# Indoleacrylic acid

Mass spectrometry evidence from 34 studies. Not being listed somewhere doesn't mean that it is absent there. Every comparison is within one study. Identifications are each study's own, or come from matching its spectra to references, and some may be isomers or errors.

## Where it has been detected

• blood serum (Mus musculus) | 7 studies
• blood plasma (Mus musculus) | 3 studies
• feces (Homo sapiens) | 2 studies
• red blood cells (Homo sapiens) | 2 studies
• cecal contents (Mus musculus) | 2 studies
• right ventricle (Rattus norvegicus) | 2 studies
• cultured cells (Saccharomyces cerevisiae) | 2 studies
• MIA PaCa-2 cells (Homo sapiens) | 1 study
• red blood cells (Homo sapiens with Plasmodium falciparum) | 1 study
• saliva (Homo sapiens) | 1 study
• urine (Homo sapiens) | 1 study
• A-498 cells (Homo sapiens) | 1 study
• UMRC-2 cells (Homo sapiens) | 1 study
• UMRC-6 cells (Homo sapiens) | 1 study
• liver (Macaca fascicularis) | 1 study
• blood serum (Macaca fascicularis) | 1 study
• hepatic portal vein serum (Macaca fascicularis) | 1 study
• blood serum (Mus musculus with Bacteroides thetaiotaomicron with Collinsella aerofaciens with Eubacterium rectale with Parabacteroides distasonis with Edwardsiella tarda with Clostridium sporogenes) | 1 study
• blood serum (Mus musculus with Bacteroides thetaiotaomicron) | 1 study
• blood serum (Mus musculus with Clostridium sporogenes) | 1 study
• blood plasma (Mus musculus with Plasmodium chabaudi) | 1 study
• heart (Mus musculus) | 1 study
• liver (Mus musculus) | 1 study
• feces (Mus musculus) | 1 study
• infected red blood cells (Plasmodium falciparum with Homo sapiens) | 1 study
• hippocampus (Rattus norvegicus) | 1 study
• lung (Rattus norvegicus) | 1 study
• liver (Rattus norvegicus) | 1 study
• brown adipose tissue (Rattus norvegicus) | 1 study
• white adipose tissue (Rattus norvegicus) | 1 study
• kidney (Rattus norvegicus) | 1 study
• heart (Rattus norvegicus) | 1 study
• blood plasma (Rattus norvegicus) | 1 study

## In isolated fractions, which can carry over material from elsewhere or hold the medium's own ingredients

• cardiac fibroblasts, culture medium (Homo sapiens) | 1 study

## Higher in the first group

• db/db diabetic vs db/m control, both at daytime (ZT5) [EDTA blood plasma of 10-month-old male db/db mice vs EDTA blood plasma of 10-month-old male db/m mice]: 3.4× (n=4)
• six-member bacterial community vs germ-free [serum of adult male Swiss Webster mice]: 8.6× (n=5)
• metronidazole vs untreated [serum of C57BL/6J mice bearing orthotopic PDAC tumors]: 2.5× (n=5)
• 2 h methionine removal vs 0 h (methionine-supplemented) [met6 knockout Saccharomyces cerevisiae CEN.PK cells]: 2.8× (n=3)
• SC144 vs vehicle, both in monocrotaline rats [right ventricular free wall of adult male rats]: 3.2× (n=10)

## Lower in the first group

• ozone vs air exposure, both on normal drinking water [serum of adult male C57BL/6J mice]: 5.8× (n=8)
• antibiotic cocktail vs normal drinking water, both exposed to air [serum of adult male C57BL/6J mice]: 25× (n=7)
• high-fat high-sugar diet vs chow diet control [peripheral blood serum of aged male cynomolgus macaques]: 20× (n=3)
• TgLC vs TgL mice after tamoxifen, both fasted [serum of adult mice]: 3.9× (n=4)
• restraint stress (collected immediately) vs naive [caecal contents of adult male colonized germ-free C57BL/6J mice]: 1.8× (n=7)
• colorectal adenoma vs healthy controls [human feces]: 2.4× (n=30)
• monocrotaline with vehicle vs control [right ventricular free wall of adult male rats]: 2.6× (n=10)

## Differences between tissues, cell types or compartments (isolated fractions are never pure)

• galea vs brain, day 3 post-infection [Mus musculus tissue homogenate supernatant]: 5.4× higher (n=5)